# Flavobacterium johnsoniae Fjoh_0074 (Endonuclease/exonuclease/phosphatase)

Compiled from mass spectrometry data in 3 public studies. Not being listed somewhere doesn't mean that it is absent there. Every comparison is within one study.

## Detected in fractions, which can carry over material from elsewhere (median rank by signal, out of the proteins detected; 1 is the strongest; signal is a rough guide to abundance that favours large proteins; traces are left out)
cultured cells, culture medium: rank 9 of 1200 (1 study)
cultured cells, soluble fraction: rank 330 of 2400 (1 study)
cultured cells, membranes: rank 470 of 1600 (1 study)

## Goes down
outer membrane fraction of Flavobacterium johnsoniae UW101 grown in CYE medium; lolB1 deletion vs wild type: 10x (n=5)